== Caenorhabditis elegans GRounDhog (Hedgehog-like family) (grd-10) ==

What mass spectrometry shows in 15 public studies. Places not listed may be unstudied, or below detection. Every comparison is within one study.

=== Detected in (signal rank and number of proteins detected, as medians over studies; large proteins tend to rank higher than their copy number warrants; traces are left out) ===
- dauer larva; no. 880 of 3100 (1 study)
- whole animal; no. 1200 of 3300 (4 studies, 20 to 2100)
- whole body; no. 1900 of 4900 (2 studies, 1700 to 2100)
- whole organism; no. 2100 of 4100 (4 studies, 960 to 2800)
- young adult; no. 2400 of 4900 (1 study)

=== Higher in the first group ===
- UV-B (60 mJ/cm2, 6 h) vs mock treatment, in whole L1 larvae of Caenorhabditis elegans (wild type N2): 1.7x (n=5)
- UV-B (60 mJ/cm2, 6 h) vs mock treatment, in whole L1 larvae of Caenorhabditis elegans lin-52(n771) mutants: 1.6x (n=5)
- daf-2(e1370) vs wild type, both at day 15 of adulthood, in whole adult C. elegans worms: 1.9x (n=4)

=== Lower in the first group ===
- L3 larvae (exiting dauer) vs dauer larvae, in whole daf-2(e1370) mutant Caenorhabditis elegans larvae: 12x (n=3)
- day 6 vs day 0, wild type, in insoluble protein aggregates from Caenorhabditis elegans: 1.6x (n=3)
- adult day 12 vs adult day 2, both control RNAi, in whole adult Caenorhabditis elegans worms fed E. coli HT115: 2.7x (n=5)